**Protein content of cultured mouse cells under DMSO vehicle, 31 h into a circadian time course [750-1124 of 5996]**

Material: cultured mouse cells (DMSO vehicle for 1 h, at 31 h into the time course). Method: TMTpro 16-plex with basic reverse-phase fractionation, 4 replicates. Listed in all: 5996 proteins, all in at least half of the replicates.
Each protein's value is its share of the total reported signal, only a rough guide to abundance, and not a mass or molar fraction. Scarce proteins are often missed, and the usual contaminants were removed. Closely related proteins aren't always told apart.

28S rRNA (cytosine-C(5))-methyltransferase (Nop2): 0.036%; Sec1 family domain-containing protein 1 (Scfd1): 0.036%; Golgin subfamily A member 3 (Golga3): 0.036%; Secernin-1 (Scrn1): 0.036%; Proteasome subunit alpha type-4 (Psma4): 0.036%; Beta-2-syntrophin (Sntb2): 0.036%; Heat shock protein 75 kDa, mitochondrial (Trap1): 0.036%; D-3-phosphoglycerate dehydrogenase (Phgdh): 0.036%; Inactive tyrosine-protein kinase PEAK1 (Peak1): 0.036%; Ras-related protein Rab-10 (Rab10): 0.036%; Collagen alpha-2(V) chain (Col5a2): 0.036%; A-kinase anchor protein 9 (Akap9): 0.036%; NSFL1 cofactor p47 (Nsfl1c): 0.036%; PC4 and SFRS1-interacting protein (Psip1): 0.036%; Phosphatidylinositol-3-phosphatase SAC1 (Sacm1l): 0.036%; Cytochrome b5 (Cyb5a): 0.036%; Transcriptional regulator protein Pur-beta (Purb): 0.036%; Cullin-4B (Cul4b): 0.036%; Scaffold attachment factor B1 (Safb): 0.036%; EMILIN-2 (Emilin2): 0.036%; Microtubule-associated protein RP/EB family member 1 (Mapre1): 0.036%; Heterogeneous nuclear ribonucleoprotein U-like protein 1 (Hnrnpul1): 0.035%; Nucleoporin 205 (Nup205): 0.035%; Cell division cycle and apoptosis regulator protein 1 (Ccar1): 0.035%.
Lysosomal phospholipase A and acyltransferase (Pla2g15): 0.035%; Cold shock domain-containing protein E1 (Csde1): 0.035%; Bifunctional purine biosynthesis protein ATIC (Atic): 0.035%; NADH dehydrogenase [ubiquinone] 1 alpha subcomplex subunit 9, mitochondrial (Ndufa9): 0.035%; cAMP-dependent protein kinase type I-alpha regulatory subunit (Prkar1a): 0.035%; 26S proteasome non-ATPase regulatory subunit 4 (Psmd4): 0.035%; Serine/arginine repetitive matrix protein 1 (Srrm1): 0.035%; Tumor protein D54 (Tpd52l2): 0.035%; Rho GDP-dissociation inhibitor 1 (Arhgdia): 0.035%; Carboxypeptidase Q (Cpq): 0.035%; Probable ATP-dependent RNA helicase DDX46 (Ddx46): 0.035%; Zinc finger protein 638 (Znf638): 0.035%; Extended synaptotagmin-1 (Esyt1): 0.035%; S-adenosylmethionine synthase isoform type-2 (Mat2a): 0.035%; Catalase (Cat): 0.035%; Heat shock 70 kDa protein 4L (Hspa4l): 0.035%; 2,4-dienoyl-CoA reductase [(3E)-enoyl-CoA-producing], mitochondrial (Decr1): 0.035%; Tyrosine-protein phosphatase non-receptor type 13 (Ptpn13): 0.035%; Nuclear pore complex protein Nup153 (Nup153): 0.035%; Phosphoenolpyruvate carboxykinase [GTP], mitochondrial (Pck2): 0.035%; AH receptor-interacting protein (Aip): 0.035%; Apoptosis-inducing factor 1, mitochondrial (Aifm1): 0.035%; Solute carrier family 38 member 10 (Slc38a10): 0.035%; Small ribosomal subunit protein uS4 (Rps9): 0.035%.
Aldo-keto reductase family 1 member B1 (Akr1b1): 0.034%; Hsp90 co-chaperone Cdc37 (Cdc37): 0.034%; Interleukin enhancer-binding factor 3 (Ilf3): 0.034%; Short-chain specific acyl-CoA dehydrogenase, mitochondrial (Acads): 0.034%; Non-POU domain-containing octamer-binding protein (Nono): 0.034%; Signal peptide peptidase (Hm13): 0.034%; Rho GTPase-activating protein 1 (Arhgap1): 0.034%; Calcium uptake protein 1, mitochondrial (Micu1): 0.034%; Serine hydroxymethyltransferase, mitochondrial (Shmt2): 0.034%; Glutamine synthetase (Glul): 0.034%; Nuclear protein localization protein 4 homolog (Nploc4): 0.034%; Hepatocyte growth factor-regulated tyrosine kinase substrate (Hgs): 0.034%; Ras-related protein Rab-11B (Rab11b): 0.034%; Calmodulin-2 (Calm2): 0.034%; AP-3 complex subunit delta-1 (Ap3d1): 0.034%; SUMO-activating enzyme subunit 2 (Uba2): 0.034%; Reticulocalbin-1 (Rcn1): 0.034%; Glutathione S-transferase Mu 1 (Gstm1): 0.034%; Thioredoxin-like protein 1 (Txnl1): 0.034%; Histone H2A.Z (H2az1): 0.034%; Cystatin-B (Cstb): 0.034%; Protein SON (Son): 0.034%; Protein GOLM2 (Golm2): 0.034%; F-actin-capping protein subunit beta (Capzb): 0.034%.
Splicing factor 3A subunit 3 (Sf3a3): 0.034%; Cathepsin Z (Ctsz): 0.034%; Protein transport protein Sec23A (Sec23a): 0.034%; Prostaglandin G/H synthase 1 (Ptgs1): 0.034%; Cytochrome P450 2S1 (Cyp2s1): 0.034%; SUMO-activating enzyme subunit 1 (Sae1): 0.034%; DNA (cytosine-5)-methyltransferase 1 (Dnmt1): 0.034%; Transforming growth factor beta receptor type 3 (Tgfbr3): 0.034%; Trans-Golgi network integral membrane protein 1 (Tgoln1): 0.034%; Cofilin-2 (Cfl2): 0.034%; Hydroxyacyl-coenzyme A dehydrogenase, mitochondrial (Hadh): 0.034%; Leukocyte elastase inhibitor (Serpinb9): 0.034%; Copine-3 (Cpne3): 0.033%; Dynactin subunit 2 (Dctn2): 0.033%; Sorting nexin-6 (Snx6): 0.033%; Polypeptide N-acetylgalactosaminyltransferase 2 (Galnt2): 0.033%; Phosphatidylinositol transfer protein alpha isoform (Pitpna): 0.033%; Omega-amidase NIT2 (Nit2): 0.033%; Succinate--CoA ligase [GDP-forming] subunit beta, mitochondrial (Suclg2): 0.033%; Nidogen-2 (Nid2): 0.033%; Cingulin-like protein 1 (Cgnl1): 0.033%; Transmembrane protein 214 (Tmem214): 0.033%; Acidic leucine-rich nuclear phosphoprotein 32 family member A (Anp32a): 0.033%; ATP-dependent RNA helicase DHX15 (Dhx15): 0.033%.
Neurogenic locus notch homolog protein 2 (Notch2): 0.033%; Transcriptional activator protein Pur-alpha (Pura): 0.033%; Eukaryotic translation initiation factor 2A (Eif2a): 0.033%; Ubiquitin carboxyl-terminal hydrolase 15 (Usp15): 0.033%; Beta-galactosidase (Glb1): 0.033%; Metastasis-associated protein MTA2 (Mta2): 0.033%; Alpha-soluble NSF attachment protein (Napa): 0.033%; Nuclear pore complex protein Nup214 (Nup214): 0.033%; Serine/threonine-protein kinase WNK1 (Wnk1): 0.033%; Proteasome subunit alpha type-1 (Psma1): 0.033%; Nucleolar protein 58 (Nop58): 0.033%; Hepatoma-derived growth factor-related protein 3 (Hdgfl3): 0.033%; Reticulocalbin-2 (Rcn2): 0.033%; Nuclear migration protein nudC (Nudc): 0.033%; Guanine deaminase (Gda): 0.033%; Heat shock 70 kDa protein 1B (Hspa1b): 0.033%; COP9 signalosome complex subunit 2 (Cops2): 0.033%; RRP12-like protein (Rrp12): 0.033%; FYVE and coiled-coil domain-containing protein 1 (Fyco1): 0.033%; Zinc finger CCCH domain-containing protein 18 (Zc3h18): 0.033%; Extended synaptotagmin-2 (Esyt2): 0.033%; Transportin-3 (Tnpo3): 0.033%; TAR DNA-binding protein 43 (Tardbp): 0.033%; V-type proton ATPase subunit H (Atp6v1h): 0.033%.
Serine/threonine-protein kinase PAK 2 (Pak2): 0.033%; COP9 signalosome complex subunit 4 (Cops4): 0.032%; Ubiquitin recognition factor in ER-associated degradation protein 1 (Ufd1): 0.032%; Large ribosomal subunit protein eL28 (Rpl28): 0.032%; Cation-independent mannose-6-phosphate receptor (Igf2r): 0.032%; Alpha-galactosidase A (Gla): 0.032%; Multiple PDZ domain protein (Mpdz): 0.032%; Sister chromatid cohesion protein PDS5 homolog B (Pds5b): 0.032%; Mitochondrial amidoxime reducing component 2 (Mtarc2): 0.032%; SEC24 homolog D, COPII coat complex component (Sec24d): 0.032%; Isocitrate dehydrogenase [NADP], mitochondrial (Idh2): 0.032%; V-type proton ATPase subunit B, brain isoform (Atp6v1b2): 0.032%; Long-chain specific acyl-CoA dehydrogenase, mitochondrial (Acadl): 0.032%; Glycylpeptide N-tetradecanoyltransferase 1 (Nmt1): 0.032%; Coxsackievirus and adenovirus receptor homolog (Cxadr): 0.032%; Sorting nexin-2 (Snx2): 0.032%; Isovaleryl-CoA dehydrogenase, mitochondrial (Ivd): 0.032%; Heterogeneous nuclear ribonucleoprotein F (Hnrnpf): 0.032%; MICOS complex subunit Mic19 (Chchd3): 0.032%; Inorganic pyrophosphatase 2, mitochondrial (Ppa2): 0.032%; Poly(rC)-binding protein 1 (Pcbp1): 0.032%; Cytochrome b-c1 complex subunit 7 (Uqcrb): 0.032%; Ras suppressor protein 1 (Rsu1): 0.032%; Importin subunit alpha-1 (Kpna2): 0.032%.
RNA transcription, translation and transport factor protein (RTRAF): 0.032%; Golgin subfamily A member 5 (Golga5): 0.032%; Protocadherin 7 (Pcdh7): 0.032%; Glutamine amidotransferase-like class 1 domain-containing protein 3, mitochondrial (Gatd3): 0.032%; Golgi integral membrane protein 4 (Golim4): 0.032%; Beta-enolase (Eno3): 0.032%; Endoplasmic reticulum resident protein 44 (Erp44): 0.032%; ADP-ribosylation factor GTPase-activating protein 3 (Arfgap3): 0.032%; Nuclear factor NF-kappa-B p100 subunit (Nfkb2): 0.032%; DNA-directed RNA polymerase II subunit RPB2 (Polr2b): 0.032%; Vacuolar protein sorting-associated protein 29 (Vps29): 0.032%; Lysine--tRNA ligase (Kars1): 0.032%; Cell migration-inducing and hyaluronan-binding protein (Cemip): 0.032%; Tyrosine-protein phosphatase non-receptor type 1 (Ptpn1): 0.032%; EGF-containing fibulin-like extracellular matrix protein 1 (Efemp1): 0.031%; Biorientation of chromosomes in cell division protein 1-like 1 (Bod1l): 0.031%; Ubiquitin-conjugating enzyme E2 H (Ube2h): 0.031%; Protein DEK (Dek): 0.031%; Prostaglandin E synthase 3 (Ptges3): 0.031%; Delta(14)-sterol reductase LBR (Lbr): 0.031%; Eukaryotic translation initiation factor 3 subunit J-B (Eif3j2): 0.031%; Methylcrotonoyl-CoA carboxylase subunit alpha, mitochondrial (Mccc1): 0.031%; 14-3-3 protein eta (Ywhah): 0.031%; Galectin-3-binding protein (Lgals3bp): 0.031%.
ADP-ribosylation factor GTPase-activating protein 1 (Arfgap1): 0.031%; N-acylneuraminate cytidylyltransferase (Cmas): 0.031%; Superkiller complex protein 3 (Skic3): 0.031%; Small ribosomal subunit protein eS12 (Rps12): 0.031%; Mitochondrial proton/calcium exchanger protein (Letm1): 0.031%; Myotrophin (Mtpn): 0.031%; Sister chromatid cohesion protein PDS5 homolog A (Pds5a): 0.03%; Zinc finger CCCH domain-containing protein 11A (Zc3h11a): 0.03%; ADP/ATP translocase 1 (Slc25a4): 0.03%; ATP-dependent (S)-NAD(P)H-hydrate dehydratase (Naxd): 0.03%; Phenylalanine--tRNA ligase alpha subunit (Farsa): 0.03%; Mitogen-activated protein kinase 1 (Mapk1): 0.03%; 1-phosphatidylinositol 4,5-bisphosphate phosphodiesterase beta-3 (Plcb3): 0.03%; Heterogeneous nuclear ribonucleoprotein A0 (Hnrnpa0): 0.03%; Ubiquitin-like modifier-activating enzyme 6 (Uba6): 0.03%; E3 ubiquitin-protein ligase UBR5 (Ubr5): 0.03%; Synaptosomal-associated protein 23 (Snap23): 0.03%; Dedicator of cytokinesis protein 1 (Dock1): 0.03%; Thioredoxin (Txn): 0.03%; Proteasome activator complex subunit 3 (Psme3): 0.03%; DnaJ homolog subfamily C member 1 (Dnajc1): 0.03%; Poly(U)-binding-splicing factor PUF60 (Puf60): 0.03%; GTP-binding protein Rheb (Rheb): 0.03%; Histone H1.4 (H1-4): 0.03%.
Glutaminase kidney isoform, mitochondrial (Gls): 0.03%; Large ribosomal subunit protein eL42 (Rpl36a): 0.03%; Protein Shroom2 (Shroom2): 0.03%; Disks large homolog 1 (Dlg1): 0.03%; Cullin-1 (Cul1): 0.03%; Rabankyrin-5 (Ankfy1): 0.03%; CLIP-associating protein 1 (Clasp1): 0.03%; N-acetylglucosamine-6-sulfatase (Gns): 0.03%; CCHC-type zinc finger nucleic acid binding protein (Cnbp): 0.03%; Sorbitol dehydrogenase (Sord): 0.03%; Alpha-2-macroglobulin receptor-associated protein (Lrpap1): 0.029%; FHF complex subunit HOOK interacting protein 2A (Fhip2a): 0.029%; Neuropilin-1 (Nrp1): 0.029%; SWI/SNF-related matrix-associated actin-dependent regulator of chromatin subfamily A member 4 (Smarca4): 0.029%; Glutamate--cysteine ligase catalytic subunit (Gclc): 0.029%; Galectin-3 (Lgals3): 0.029%; CYFIP-related Rac1 interactor B (Cyrib): 0.029%; Protein phosphatase 1G (Ppm1g): 0.029%; Tetraspanin-8 (Tspan8): 0.029%; SNW domain-containing protein 1 (Snw1): 0.029%; Mitochondrial 2-oxoglutarate/malate carrier protein (Slc25a11): 0.029%; B-TFIID TATA-box binding protein associated factor 1 (Btaf1): 0.029%; LIM and senescent cell antigen-like-containing domain protein 1 (Lims1): 0.029%; AP-1 complex subunit gamma-1 (Ap1g1): 0.029%.
Protein arginine N-methyltransferase 1 (Prmt1): 0.029%; Prefoldin subunit 3 (Vbp1): 0.029%; Cytoplasmic dynein 1 light intermediate chain 2 (Dync1li2): 0.029%; Peptidyl-prolyl cis-trans isomerase NIMA-interacting 4 (Pin4): 0.029%; Coiled-coil domain-containing protein 93 (Ccdc93): 0.029%; Prolyl 4-hydroxylase subunit alpha-2 (P4ha2): 0.029%; Ribosome maturation protein SBDS (Sbds): 0.029%; Superkiller complex protein 2 (Skic2): 0.029%; Embigin (Emb): 0.029%; Large ribosomal subunit protein eL30 (Rpl30): 0.029%; Elongation factor G, mitochondrial (Gfm1): 0.029%; Superoxide dismutase [Mn], mitochondrial (Sod2): 0.029%; Dynactin subunit 3 (Dctn3): 0.029%; Copine-1 (Cpne1): 0.029%; Nardilysin (Nrdc): 0.029%; ADP-ribosylation factor GTPase-activating protein 2 (Arfgap2): 0.029%; SPARC (Sparc): 0.029%; Paxillin (Pxn): 0.029%; Mitochondrial carnitine/acylcarnitine carrier protein (Slc25a20): 0.029%; Mitochondrial inner membrane m-AAA protease component AFG3L2 (Afg3l2): 0.029%; Importin-9 (Ipo9): 0.029%; Transmembrane 9 superfamily member 2 (Tm9sf2): 0.029%; Signal recognition particle subunit SRP68 (Srp68): 0.029%; GTP-binding protein (Ifi47): 0.029%.
Tubulin-specific chaperone D (Tbcd): 0.029%; Cullin-5 (Cul5): 0.029%; Tensin-1 (Tns1): 0.029%; Protein PRRC2A (Prrc2a): 0.029%; Erlin-2 (Erlin2): 0.029%; Long-chain fatty acid transport protein 4 (Slc27a4): 0.028%; Ceruloplasmin (Cp): 0.028%; EH domain-containing protein 2 (Ehd2): 0.028%; Nuclear pore complex protein Nup155 (Nup155): 0.028%; Inositol 1,4,5-trisphosphate-gated calcium channel ITPR3 (Itpr3): 0.028%; CD151 antigen (Cd151): 0.028%; Protein ELYS (Ahctf1): 0.028%; Platelet-activating factor acetylhydrolase IB subunit beta (Pafah1b1): 0.028%; Intersectin-1 (Itsn1): 0.028%; Heterogeneous nuclear ribonucleoprotein L-like (Hnrnpll): 0.028%; Catenin beta-1 (Ctnnb1): 0.028%; Dihydrolipoyllysine-residue succinyltransferase component of 2-oxoglutarate dehydrogenase complex, mitochondrial (Dlst): 0.028%; Neurabin-2 (Ppp1r9b): 0.028%; Rho-associated protein kinase 1 (Rock1): 0.028%; Dolichyl-diphosphooligosaccharide--protein glycosyltransferase subunit STT3A (Stt3a): 0.028%; Epididymis-specific alpha-mannosidase (Man2b2): 0.028%; UBX domain-containing protein 1 (Ubxn1): 0.028%; NADH dehydrogenase [ubiquinone] iron-sulfur protein 7, mitochondrial (Ndufs7): 0.028%; Importin-7 (Ipo7): 0.028%.
Stromal interaction molecule 1 (Stim1): 0.028%; FAS-associated factor 2 (Faf2): 0.028%; Filamin A-interacting protein 1-like (Filip1l): 0.028%; AP-3 complex subunit mu-1 (Ap3m1): 0.028%; Collectin-12 (Colec12): 0.028%; Polymerase delta-interacting protein 3 (Poldip3): 0.028%; Peptidyl-prolyl cis-trans isomerase FKBP9 (Fkbp9): 0.028%; Actin-related protein 2/3 complex subunit 4 (Arpc4): 0.028%; Ganglioside GM2 activator (Gm2a): 0.028%; Melanoma inhibitory activity protein 2 (Mia2): 0.028%; Glypican-4 (Gpc4): 0.028%; Microtubule-associated protein 1S (Map1s): 0.028%; ATP-dependent RNA helicase DHX30 (Dhx30): 0.028%; Insulin-like growth factor 2 mRNA-binding protein 2 (Igf2bp2): 0.028%; Probable ATP-dependent RNA helicase DDX17 (Ddx17): 0.027%; Acyl-coenzyme A thioesterase 9, mitochondrial (Acot9): 0.027%; Proteasome subunit beta type-3 (Psmb3): 0.027%; 26S proteasome non-ATPase regulatory subunit 14 (Psmd14): 0.027%; Large ribosomal subunit protein bL12m (Mrpl12): 0.027%; Ubiquitin thioesterase OTUB1 (Otub1): 0.027%; Carnitine O-palmitoyltransferase 2, mitochondrial (Cpt2): 0.027%; Endoplasmic reticulum transmembrane helix translocase (Atp13a1): 0.027%; Flotillin-2 (Flot2): 0.027%; Protein S100-A6 (S100a6): 0.027%.
Isocitrate dehydrogenase [NAD] subunit alpha, mitochondrial (Idh3a): 0.027%; Glutamine--fructose-6-phosphate aminotransferase [isomerizing] 1 (Gfpt1): 0.027%; Signal recognition particle 14 kDa protein (Srp14): 0.027%; Leucyl-cystinyl aminopeptidase (Lnpep): 0.027%; VPS35 endosomal protein-sorting factor-like (Vps35l): 0.027%; Tumor necrosis factor receptor superfamily member 6 (Fas): 0.027%; Actin-binding protein WASF2 (Wasf2): 0.027%; Amino acid transporter heavy chain SLC3A2 (Slc3a2): 0.027%; Phosphatidylinositol 3,4,5-trisphosphate 5-phosphatase 2 (Inppl1): 0.027%; Peroxiredoxin-6 (Prdx6): 0.027%; Histone H3.1 (H3c1): 0.027%; RNA-binding protein EWS (Ewsr1): 0.027%; Tryptophan--tRNA ligase, cytoplasmic (Wars1): 0.027%; Secretory carrier-associated membrane protein 1 (Scamp1): 0.027%; Alpha-aminoadipic semialdehyde dehydrogenase (Aldh7a1): 0.027%; Calponin-3 (Cnn3): 0.027%; Emerin (Emd): 0.027%; Ornithine aminotransferase, mitochondrial (Oat): 0.027%; Clathrin light chain A (Clta): 0.027%; Collagen, type IV, alpha 6 (Col4a6): 0.027%; Programmed cell death protein 5 (Pdcd5): 0.027%; Proteasome subunit alpha type-5 (Psma5): 0.027%; Aminopeptidase B (Rnpep): 0.027%; Activity-dependent neuroprotector homeobox protein (Adnp): 0.027%.
Nascent polypeptide-associated complex subunit alpha, muscle-specific form (Naca): 0.027%; Tubulin--tyrosine ligase-like protein 12 (Ttll12): 0.027%; Fragile X messenger ribonucleoprotein 1 (Fmr1): 0.027%; Perilipin-3 (Plin3): 0.027%; GDP-mannose 4,6 dehydratase (Gmds): 0.027%; 26S proteasome regulatory subunit 10B (Psmc6): 0.027%; Parkinson disease protein 7 homolog (Park7): 0.027%; Adenosine 5'-monophosphoramidase HINT1 (Hint1): 0.027%; Striatin-3 (Strn3): 0.027%; PDZ domain-containing protein 8 (Pdzd8): 0.026%; Cysteine--tRNA ligase, cytoplasmic (Cars1): 0.026%; Putative hydrolase DDAH2 (Ddah2): 0.026%; RNA-binding protein FXR2 (Fxr2): 0.026%; Transmembrane protein 119 (Tmem119): 0.026%; Disintegrin and metalloproteinase domain-containing protein 10 (Adam10): 0.026%; Ribosomal protein S6 kinase alpha-3 (Rps6ka3): 0.026%; TFG protein (Tfg): 0.026%; Golgi phosphoprotein 3 (Golph3): 0.026%; Four and a half LIM domains protein 2 (Fhl2): 0.026%; Ataxin-2-like protein (Atxn2l): 0.026%; 1-phosphatidylinositol 4,5-bisphosphate phosphodiesterase delta-1 (Plcd1): 0.026%; A-kinase anchor protein 13 (Akap13): 0.026%; Basigin (Bsg): 0.026%; ELKS/Rab6-interacting/CAST family member 1 (Erc1): 0.026%.
3-hydroxyisobutyryl-CoA hydrolase, mitochondrial (Hibch): 0.026%; Putative phospholipase B-like 2 (Plbd2): 0.026%; Mitochondrial import inner membrane translocase subunit TIM44 (Timm44): 0.026%; Ataxin-10 (Atxn10): 0.026%; Adenylosuccinate synthetase isozyme 2 (Adss2): 0.026%; Estradiol 17-beta-dehydrogenase 11 (Hsd17b11): 0.026%; Proteasomal ubiquitin receptor ADRM1 (Adrm1b): 0.026%; Cytochrome b-c1 complex subunit 1, mitochondrial (Uqcrc1): 0.026%; Neural cell adhesion molecule 1 (Ncam1): 0.026%; Cytoplasmic dynein 1 intermediate chain 2 (Dync1i2): 0.026%; RuvB-like 2 (Ruvbl2): 0.026%; AP-1 complex subunit beta-1 (Ap1b1): 0.026%; Endophilin-A2 (Sh3gl1): 0.026%; Serine--tRNA ligase, cytoplasmic (Sars1): 0.026%; Exocyst complex component 5 (Exoc5): 0.026%; Peptidyl-prolyl cis-trans isomerase FKBP5 (Fkbp5): 0.026%; Coatomer subunit gamma-2 (Copg2): 0.026%; Mitochondrial carrier homolog 2 (Mtch2): 0.026%; Rab GTPase-activating protein 1 (Rabgap1): 0.026%; PRKC apoptosis WT1 regulator protein (Pawr): 0.026%; Ras-related protein Ral-A (Rala): 0.026%; Golgin subfamily A member 4 (Golga4): 0.026%; Dual E2 ubiquitin-conjugating enzyme/E3 ubiquitin-protein ligase BIRC6 (Birc6): 0.026%; Importin-4 (Ipo4): 0.026%.
Transmembrane emp24 domain-containing protein 2 (Tmed2): 0.026%; Alpha-taxilin (Txlna): 0.026%; Cysteine sulfinic acid decarboxylase (Csad): 0.026%; Protein O-mannosyl-transferase TMTC3 (Tmtc3): 0.026%; Guanine nucleotide-binding protein-like 3 (Gnl3): 0.026%; Disabled homolog 2 (Dab2): 0.026%; Sideroflexin-1 (Sfxn1): 0.026%; Protein Niban 1 (Niban1): 0.026%; ATP-binding cassette sub-family F member 3 (Abcf3): 0.026%; Nuclear cap-binding protein subunit 1 (Ncbp1): 0.025%; Enhancer of mRNA-decapping protein 4 (Edc4): 0.025%; Transmembrane emp24 domain-containing protein 9 (Tmed9): 0.025%; Pericentriolar material 1 protein (Pcm1): 0.025%; Charged multivesicular body protein 4b (Chmp4b): 0.025%; Junction plakoglobin (Jup): 0.025%.